== Glycine max LOC100809071 PKS_ER domain-containing protein ==

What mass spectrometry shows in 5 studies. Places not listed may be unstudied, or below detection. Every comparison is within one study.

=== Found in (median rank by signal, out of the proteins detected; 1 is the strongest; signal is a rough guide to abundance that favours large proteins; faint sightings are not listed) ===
- root [rank 620 of 5500 (1 study)]
- radicle [rank 1500 of 3100 (1 study)]
- leaf [rank 2500 of 7200 (1 study)]
- seed [rank 2400 of 3500 (1 study)]
- alternative protein food [rank 3000 of 4300 (1 study)]

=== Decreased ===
- flooding (2 days) vs non-flooded, in wild type [roots including hypocotyl of 4-day-old soybean seedlings, cultivar Enrei]: 2.1× (n=3)
- flooding (2 days) vs non-flooded, in mutant line [roots including hypocotyl of 4-day-old soybean seedlings, flooding-tolerant mutant line]: 2.1× (n=3)